## LOC107928818 Peptidyl-prolyl cis-trans isomerase in Gossypium hirsutum

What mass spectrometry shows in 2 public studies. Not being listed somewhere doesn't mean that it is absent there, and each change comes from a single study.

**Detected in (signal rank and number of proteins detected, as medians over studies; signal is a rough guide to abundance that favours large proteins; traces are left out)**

* mature pollen [#97 of 4400 (1 study)]
* pollen [#130 of 810 (1 study)]
* pollen, binucleate microspore stage [#490 of 4500 (1 study)]